== DNMT1, DNA (cytosine-5)-methyltransferase, Chlorocebus sabaeus ==

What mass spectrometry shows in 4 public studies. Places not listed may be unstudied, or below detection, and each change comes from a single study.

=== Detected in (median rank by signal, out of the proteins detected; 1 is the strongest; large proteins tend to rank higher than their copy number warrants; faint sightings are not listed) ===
• COS-7 cells [rank 530 of 7900 (1 study)]
• Vero E6 cells [rank 830 of 5100 (2 studies, 630 to 1000)]
• Vero E6 cells (Chlorocebus sabaeus with Severe acute respiratory syndrome coronavirus 2) [rank 1500 of 4400 (3 studies, 390 to 2100)]